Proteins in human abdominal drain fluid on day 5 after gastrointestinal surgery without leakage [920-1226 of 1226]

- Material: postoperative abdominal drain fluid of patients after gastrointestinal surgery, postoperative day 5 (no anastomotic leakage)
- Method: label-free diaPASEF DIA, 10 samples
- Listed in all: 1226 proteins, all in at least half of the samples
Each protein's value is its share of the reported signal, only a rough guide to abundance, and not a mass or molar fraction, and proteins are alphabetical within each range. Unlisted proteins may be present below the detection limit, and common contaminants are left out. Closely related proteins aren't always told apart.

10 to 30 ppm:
Acetyl-CoA acetyltransferase, cytosolic (ACAT2) [Q9BWD1]; ADAMTS-like protein 4 (ADAMTSL4) [Q6UY14]; Beta-adducin (ADD2) [P35612]; Adhesion G protein-coupled receptor E5 (ADGRE5) [P48960]; All-trans-retinol dehydrogenase [NAD(+)] ADH1B (ADH1B) [P00325]; Alcohol dehydrogenase class-3 (ADH5) [P11766]; Adipose-secreted signaling protein (ADISSP) [Q9GZN8]; Adenosine kinase (ADK) [P55263]; Glycogen debranching enzyme (AGL) [P35573]; Aflatoxin B1 aldehyde reductase member 2 (AKR7A2) [O43488]; Polyunsaturated fatty acid 5-lipoxygenase (ALOX5) [P09917]; AMP deaminase 3 (AMPD3) [Q01432]; AP-1 complex subunit beta-1 (AP1B1) [Q10567]; AP-1 complex subunit mu-1 (AP1M1) [Q9BXS5]; AP-2 complex subunit alpha-1 (AP2A1) [O95782]; AP-2 complex subunit beta (AP2B1) [P63010]; Coatomer subunit delta (ARCN1) [P48444]; Rho GTPase-activating protein 45 (ARHGAP45) [Q92619]; Rho guanine nucleotide exchange factor 1 (ARHGEF1) [Q92888]; Beta-arrestin-2 (ARRB2) [P32121]; Ubiquitin-like-conjugating enzyme ATG3 (ATG3) [Q9NT62]; Ubiquitin-like modifier-activating enzyme ATG7 (ATG7) [O95352]; Sodium/potassium-transporting ATPase subunit alpha-1 (ATP1A1) [P05023]; V-type proton ATPase subunit G 1 (ATP6V1G1) [O75348]; N-acetyllactosaminide beta-1,3-N-acetylglucosaminyltransferase 2 (B3GNT2) [Q9NY97]; Mitotic checkpoint protein BUB3 (BUB3) [O43684]; Calcium-regulated heat-stable protein 1 (CARHSP1) [Q9Y2V2]; Calpastatin (CAST) [P20810].
CD109 antigen (CD109) [Q6YHK3]; Leukocyte surface antigen CD47 (CD47) [Q08722]; Liver carboxylesterase 1 (CES1) [P23141]; UMP-CMP kinase (CMPK1) [P30085]; Collagen alpha-1(XIV) chain (COL14A1) [Q05707]; Coronin-1B (CORO1B) [Q9BR76]; Carboxypeptidase Q (CPQ) [Q9Y646]; Cytokine receptor-like factor 3 (CRLF3) [Q8IUI8]; Tyrosine-protein kinase CSK (CSK) [P41240]; Cystatin-M (CST6) [Q15828]; Pro-cathepsin H (CTSH) [P09668]; Cullin-3 (CUL3) [Q13618]; C-X-C motif chemokine 3 (CXCL3) [P19876]; NADH-cytochrome b5 reductase 3 (CYB5R3) [P00387]; Cytoplasmic FMR1-interacting protein 2 (CYFIP2) [Q96F07]; Dynactin subunit 1 (DCTN1) [Q14203]; ATP-dependent RNA helicase DHX15 (DHX15) [O43143]; ATP-dependent RNA helicase A (DHX9) [Q08211]; Protein diaphanous homolog 1 (DIAPH1) [O60610]; Dynamin-2 (DNM2) [P50570]; Dedicator of cytokinesis protein 2 (DOCK2) [Q92608]; Dynein light chain 1, cytoplasmic (DYNLL1/DYNLL2) [P63167]; Eukaryotic translation initiation factor 2 subunit 1 (EIF2S1) [P05198]; Eukaryotic translation initiation factor 3 subunit A (EIF3A) [Q14152]; Eukaryotic translation initiation factor 3 subunit B (EIF3B) [P55884]; Eukaryotic translation initiation factor 3 subunit C-like protein (EIF3CL/EIF3C) [B5ME19]; ELAV-like protein 1 (ELAVL1) [Q15717]; Engulfment and cell motility protein 1 (ELMO1) [Q92556].
Bifunctional glutamate/proline--tRNA ligase (EPRS1) [P07814]; Endoplasmic reticulum aminopeptidase 1 (ERAP1) [Q9NZ08]; Eukaryotic peptide chain release factor subunit 1 (ETF1) [P62495]; Coagulation factor VII (F7) [P08709]; Fatty acid synthase (FASN) [P49327]; Immunoglobulin alpha Fc receptor (FCAR) [P24071]; High affinity immunoglobulin gamma Fc receptor I (FCGR1A) [P12314]; Flap endonuclease 1 (FEN1) [P39748]; Tyrosine-protein kinase Fgr (FGR) [P09769]; Fumarate hydratase, mitochondrial (FH) [P07954]; Filamin-C (FLNC) [Q14315]; Formin-like protein 1 (FMNL1) [O95466]; Fascin (FSCN1) [Q16658]; Ferritin light chain (FTL) [P02792]; Tissue alpha-L-fucosidase (FUCA1) [P04066]; Plasma alpha-L-fucosidase (FUCA2) [Q9BTY2]; Glutamate--cysteine ligase catalytic subunit (GCLC) [P48506]; Glutamate--cysteine ligase regulatory subunit (GCLM) [P48507]; ATPase GET3 (GET3) [O43681]; Gamma-glutamylcyclotransferase (GGCT) [O75223]; Glutaredoxin-3 (GLRX3) [O76003]; Glutamine synthetase (GLUL) [P15104]; Guanine nucleotide-binding protein G(i) subunit alpha-3 (GNAI3) [P08754]; N-acetylglucosamine-6-sulfatase (GNS) [P15586]; Aspartate aminotransferase, mitochondrial (GOT2) [P00505]; Phospholipid hydroperoxide glutathione peroxidase GPX4 (GPX4) [P36969]; Glutathione S-transferase Mu 1 (GSTM1) [P09488]; Beta-glucuronidase (GUSB) [P08236].
Histone H1.0 (H1-0) [P07305]; Hemoglobin subunit theta-1 (HBQ1) [P09105]; Histone deacetylase 1 (HDAC1) [Q13547]; Haloacid dehalogenase-like hydrolase domain-containing protein 2 (HDHD2) [Q9H0R4]; Heme-binding protein 1 (HEBP1) [Q9NRV9]; Hexokinase-1 (HK1) [P19367]; HLA class II histocompatibility antigen, DR alpha chain (HLA-DRA) [P01903]; Porphobilinogen deaminase (HMBS) [P08397]; Heme oxygenase 1 (HMOX1) [P09601]; Heterogeneous nuclear ribonucleoprotein F (HNRNPF) [P52597]; Heterogeneous nuclear ribonucleoprotein H (HNRNPH1/HNRNPH2) [P31943]; Heterogeneous nuclear ribonucleoprotein R (HNRNPR) [O43390]; Heterochromatin protein 1-binding protein 3 (HP1BP3) [Q5SSJ5]; Isocitrate dehydrogenase [NADP], mitochondrial (IDH2) [P48735]; Insulin-like growth factor 1 (IGF1) [P05019]; Immunoglobulin heavy variable 3-21 (IGHV3-21) [A0A0B4J1V1]; Immunoglobulin heavy variable 3-53 (IGHV3-53) [P01767]; Immunoglobulin lambda variable 5-37 (IGLV5-37) [A0A075B6J1]; Integrin beta-1 (ITGB1) [P05556]; Voltage-gated potassium channel subunit beta-2 (KCNAB2) [Q13303]; KH domain-containing, RNA-binding, signal transduction-associated protein 1 (KHDRBS1) [Q07666]; Laminin subunit alpha-2 (LAMA2) [P24043]; Lymphocyte-specific protein 1 (LSP1) [P33241]; Dual specificity mitogen-activated protein kinase kinase 1 (MAP2K1) [Q02750]; Dual specificity mitogen-activated protein kinase kinase 2 (MAP2K2/MAP2K1) [P36507]; Mitogen-activated protein kinase 3 (MAPK3/MAPK1) [P27361]; Microtubule-associated protein RP/EB family member 1 (MAPRE1) [Q15691]; Macrophage receptor MARCO (MARCO) [Q9UEW3].
S-adenosylmethionine synthase isoform type-2 (MAT2A) [P31153]; Methionine adenosyltransferase 2 subunit beta (MAT2B) [Q9NZL9]; Microfibril-associated glycoprotein 4 (MFAP4) [P55083]; MOB kinase activator 1B (MOB1B/MOB1A) [Q7L9L4]; 55 kDa erythrocyte membrane protein (MPP1) [Q00013]; 3-mercaptopyruvate sulfurtransferase (MPST) [P25325]; Macrophage mannose receptor 1 (MRC1) [P22897]; Mitochondrial peptide methionine sulfoxide reductase (MSRA) [Q9UJ68]; Myosin-1 (MYH1/MYH2) [P12882]; Myosin-7 (MYH7) [P12883]; Myosin light chain 1/3, skeletal muscle isoform (MYL1) [P05976]; Unconventional myosin-Ig (MYO1G) [B0I1T2]; Glutamine-dependent NAD(+) synthetase (NADSYN1) [Q6IA69]; N-acetylneuraminate-9-phosphate synthase (NANS) [Q9NR45]; Neural cell adhesion molecule 1 (NCAM1) [P13591]; Protein Niban 1 (NIBAN1) [Q9BZQ8]; NIF3-like protein 1 (NIF3L1) [Q9GZT8]; N-myc-interactor (NMI) [Q13287]; Nucleophosmin (NPM1) [P06748]; Ribosyldihydronicotinamide dehydrogenase [quinone] (NQO2) [P16083]; NSFL1 cofactor p47 (NSFL1C) [Q9UNZ2]; Cytosolic purine 5'-nucleotidase (NT5C2) [P49902]; ADP-sugar pyrophosphatase (NUDT5) [Q9UKK9]; Nuclear transport factor 2 (NUTF2) [P61970]; Ubiquitin thioesterase OTUB1 (OTUB1) [Q96FW1]; Serine/threonine-protein kinase OSR1 (OXSR1) [O95747]; Bifunctional phosphoribosylaminoimidazole carboxylase/phosphoribosylaminoimidazole succinocarboxamide synthetase (PAICS) [P22234]; Gamma-parvin (PARVG) [Q9HBI0].
Programmed cell death protein 6 (PDCD6) [O75340]; Prefoldin subunit 2 (PFDN2) [Q9UHV9]; D-3-phosphoglycerate dehydrogenase (PHGDH) [O43175]; PITH domain-containing protein 1 (PITHD1) [Q9GZP4]; 1-phosphatidylinositol 4,5-bisphosphate phosphodiesterase gamma-2 (PLCG2) [P16885]; Pleckstrin homology domain-containing family O member 2 (PLEKHO2) [Q8TD55]; Inorganic pyrophosphatase (PPA1) [Q15181]; Lysosomal Pro-X carboxypeptidase (PRCP) [P42785]; Thioredoxin-dependent peroxide reductase, mitochondrial (PRDX3) [P30048]; cAMP-dependent protein kinase type I-alpha regulatory subunit (PRKAR1A) [P10644]; Protein kinase C delta type (PRKCD) [Q05655]; Prosaposin (PSAP) [P07602]; Proteasome subunit beta type-5 (PSMB5) [P28074]; 26S proteasome regulatory subunit 7 (PSMC2) [P35998]; 26S proteasome regulatory subunit 6B (PSMC4) [P43686]; 26S proteasome regulatory subunit 8 (PSMC5) [P62195]; 26S proteasome regulatory subunit 10B (PSMC6) [P62333]; 26S proteasome non-ATPase regulatory subunit 1 (PSMD1) [Q99460]; 26S proteasome non-ATPase regulatory subunit 14 (PSMD14) [O00487]; 26S proteasome non-ATPase regulatory subunit 4 (PSMD4) [P55036]; 26S proteasome non-ATPase regulatory subunit 5 (PSMD5) [Q16401]; 26S proteasome non-ATPase regulatory subunit 7 (PSMD7) [P51665]; Prostaglandin E synthase 3 (PTGES3) [Q15185]; Receptor-type tyrosine-protein phosphatase epsilon (PTPRE) [P23469]; Peroxidasin homolog (PXDN) [Q92626]; Glycogen phosphorylase, brain form (PYGB) [P11216]; Ras-related protein Rab-1A (RAB1A) [P62820]; Ras-related protein Rab-1B (RAB1B) [Q9H0U4].
Ras-related protein Rab-31 (RAB31) [Q13636]; Ras-related protein Rab-32 (RAB32) [Q13637]; Ras-related protein Rab-35 (RAB35) [Q15286]; Ras-related protein Rab-8A (RAB8A) [P61006]; Ras-related protein Ral-B (RALB) [P11234]; Ran-specific GTPase-activating protein (RANBP1) [P43487]; Ras-related protein Rap-1A (RAP1A) [P62834]; Histone-binding protein RBBP4 (RBBP4/RBBP7) [Q09028]; Protein RCC2 (RCC2) [Q9P258]; Radixin (RDX) [P35241]; Rho-associated protein kinase 1 (ROCK1) [Q13464]; Protein XRP2 (RP2) [O75695]; Large ribosomal subunit protein uL1 (RPL10A) [P62906]; Large ribosomal subunit protein eL13 (RPL13) [P26373]; Large ribosomal subunit protein eL18 (RPL18) [Q07020]; Large ribosomal subunit protein eL22 (RPL22) [P35268]; Large ribosomal subunit protein eL30 (RPL30) [P62888]; Large ribosomal subunit protein eL6 (RPL6) [Q02878]; Small ribosomal subunit protein uS17 (RPS11) [P62280]; Small ribosomal subunit protein eS12 (RPS12) [P25398]; Small ribosomal subunit protein eS19 (RPS19) [P39019]; Small ribosomal subunit protein eS1 (RPS3A) [P61247]; Small ribosomal subunit protein eS4, X isoform (RPS4X) [P62701]; Small ribosomal subunit protein eS6 (RPS6) [P62753]; Reticulon-4 (RTN4) [Q9NQC3]; RuvB-like 1 (RUVBL1) [Q9Y265]; Serine--tRNA ligase, cytoplasmic (SARS1) [P49591]; SAM and SH3 domain-containing protein 3 (SASH3) [O75995].
Vesicle-trafficking protein SEC22b (SEC22B) [O75396]; Septin-6 (SEPTIN6) [Q14141]; Splicing factor 3B subunit 3 (SF3B3) [Q15393]; Secreted frizzled-related protein 2 (SFRP2) [Q96HF1]; Secreted frizzled-related protein 4 (SFRP4) [Q6FHJ7]; Src kinase-associated phosphoprotein 2 (SKAP2) [O75563]; Staphylococcal nuclease domain-containing protein 1 (SND1) [Q7KZF4]; Small nuclear ribonucleoprotein Sm D1 (SNRPD1) [P62314]; Small nuclear ribonucleoprotein Sm D2 (SNRPD2) [P62316]; Sulfide:quinone oxidoreductase, mitochondrial (SQOR) [Q9Y6N5]; Serine/arginine-rich splicing factor 1 (SRSF1) [Q07955]; Lupus La protein (SSB) [P05455]; Signal transducer and activator of transcription 5A (STAT5A/STAT5B) [P42229]; Stathmin (STMN1) [P16949]; Syntaxin-7 (STX7) [O15400]; Transgelin (TAGLN) [Q01995]; Threonine--tRNA ligase 1, cytoplasmic (TARS1) [P26639]; Transcobalamin-1 (TCN1) [P20061]; Testin (TES) [Q9UGI8]; Triokinase/FMN cyclase (TKFC) [Q3LXA3]; Tropomodulin-1 (TMOD1) [P28289]; Tropomodulin-3 (TMOD3) [Q9NYL9]; Tropomyosin alpha-4 chain (TPM4) [P67936]; Tripeptidyl-peptidase 1 (TPP1) [O14773]; Thioredoxin domain-containing protein 5 (TXNDC5) [Q8NBS9]; Ubiquitin-conjugating enzyme E2 K (UBE2K) [P61086]; General vesicular transport factor p115 (USO1) [O60763]; Ubiquitin carboxyl-terminal hydrolase 15 (USP15) [Q9Y4E8].
Vacuolar protein sorting-associated protein 26A (VPS26A) [O75436]; Tyrosine--tRNA ligase, cytoplasmic (YARS1) [P54577].

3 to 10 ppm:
Cytoplasmic aconitate hydratase (ACO1) [P21399]; Alpha-centractin (ACTR1A) [P61163]; Disintegrin and metalloproteinase domain-containing protein 10 (ADAM10) [O14672]; Gamma-adducin (ADD3) [Q9UEY8]; Aldo-keto reductase family 1 member B1 (AKR1B1) [P15121]; Aldehyde dehydrogenase family 3 member B1 (ALDH3B1) [P43353]; Alkaline phosphatase, tissue-nonspecific isozyme (ALPL) [P05186]; Pancreatic alpha-amylase (AMY2A/AMY2B) [P04746]; Apolipoprotein F (APOF) [Q13790]; Rho GTPase-activating protein 4 (ARHGAP4) [P98171]; ATP synthase peripheral stalk subunit OSCP, mitochondrial (ATP5PO) [P48047]; Apoptosis regulator BAX (BAX) [Q07812].
Carbonyl reductase [NADPH] 3 (CBR3/CBR1) [O75828]; Chromobox protein homolog 3 (CBX3) [Q13185]; 2',3'-cyclic-nucleotide 3'-phosphodiesterase (CNP) [P09543]; Contactin-1 (CNTN1) [Q12860]; Coatomer subunit gamma-1 (COPG1) [Q9Y678]; COP9 signalosome complex subunit 2 (COPS2) [P61201]; COP9 signalosome complex subunit 5 (COPS5) [Q92905]; Cysteine and glycine-rich protein 1 (CSRP1) [P21291]; Lysosomal protective protein (CTSA) [P10619]; Cytochrome c (CYCS) [P99999]; Protein DDI1 homolog 2 (DDI2) [Q5TDH0]; Protein DEK (DEK) [P35659].
Deoxyribose-phosphate aldolase (DERA) [Q9Y315]; Destrin (DSTN) [P60981]; Eukaryotic translation initiation factor 2 subunit 3 (EIF2S3) [P41091]; Eukaryotic translation initiation factor 3 subunit E (EIF3E) [P60228]; Eukaryotic translation initiation factor 3 subunit L (EIF3L) [Q9Y262]; Eukaryotic initiation factor 4A-III (EIF4A3) [P38919]; Eukaryotic translation initiation factor 4E (EIF4E) [P06730]; Flotillin-2 (FLOT2) [Q14254]; Guanylate-binding protein 1 (GBP1) [P32455]; COP9 signalosome complex subunit 1 (GPS1) [Q13098]; Beta-adrenergic receptor kinase 1 (GRK2) [P25098]; Hypoxia up-regulated protein 1 (HYOU1) [Q9Y4L1].
Ras GTPase-activating-like protein IQGAP2 (IQGAP2) [Q13576]; Ubiquitin-like protein ISG15 (ISG15) [P05161]; Leucine-rich repeat-containing protein 59 (LRRC59) [Q96AG4]; Leucine-rich repeat flightless-interacting protein 1 (LRRFIP1) [Q32MZ4]; Protein LZIC (LZIC) [Q8WZA0]; Myoglobin (MB) [P02144]; Nascent polypeptide-associated complex subunit alpha, muscle-specific form (NACA) [E9PAV3]; Alpha-soluble NSF attachment protein (NAPA) [P54920]; Omega-amidase NIT2 (NIT2) [Q9NQR4]; Cleavage and polyadenylation specificity factor subunit 5 (NUDT21) [O43809]; Phosphatidylinositol-binding clathrin assembly protein (PICALM) [Q13492]; Phosphatidylinositol transfer protein beta isoform (PITPNB) [P48739].
Perilipin-1 (PLIN1) [O60240]; DNA-dependent protein kinase catalytic subunit (PRKDC) [P78527]; Pre-mRNA-processing factor 19 (PRPF19) [Q9UMS4]; Ribose-phosphate pyrophosphokinase 1 (PRPS1) [P60891]; Ribose-phosphate pyrophosphokinase 2 (PRPS2/PRPS1) [P11908]; 26S proteasome non-ATPase regulatory subunit 12 (PSMD12) [O00232]; Glutamine--tRNA ligase (QARS1) [P47897]; Ras-related protein Rap-2b (RAP2B) [P61225]; RNA-binding protein RO60 (RO60) [P10155]; Large ribosomal subunit protein uL5 (RPL11) [P62913]; Large ribosomal subunit protein eL20 (RPL18A) [Q02543]; Large ribosomal subunit protein uL3 (RPL3) [P39023].
Large ribosomal subunit protein uL30 (RPL7) [P18124]; Small ribosomal subunit protein uS10 (RPS20) [P60866]; Small ribosomal subunit protein eS8 (RPS8) [P62241]; Small ribosomal subunit protein uS2 (RPSA) [P08865]; Sterol carrier protein 2 (SCP2) [P22307]; Syntenin-1 (SDCBP) [O00560]; Protein transport protein Sec23A (SEC23A) [Q15436]; Septin-2 (SEPTIN2) [Q15019]; Serpin B8 (SERPINB8) [P50452]; Splicing factor 3A subunit 1 (SF3A1) [Q15459]; Solute carrier family 25 member 3 (SLC25A3) [Q00325]; Sorting nexin-1 (SNX1) [Q13596].
Sorting nexin-2 (SNX2) [O60749]; Sorbitol dehydrogenase (SORD) [Q00796]; Serine/threonine-protein kinase 4 (STK4) [Q13043]; Tyrosine-protein kinase SYK (SYK) [P43405]; Heterogeneous nuclear ribonucleoprotein Q (SYNCRIP) [O60506]; Serine/threonine-protein kinase TAO3 (TAOK3) [Q9H2K8]; Methylosome protein WDR77 (WDR77) [Q9BQA1]; Xaa-Pro aminopeptidase 1 (XPNPEP1) [Q9NQW7].

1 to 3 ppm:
Leucine-rich repeat-containing protein 47 (LRRC47) [Q8N1G4].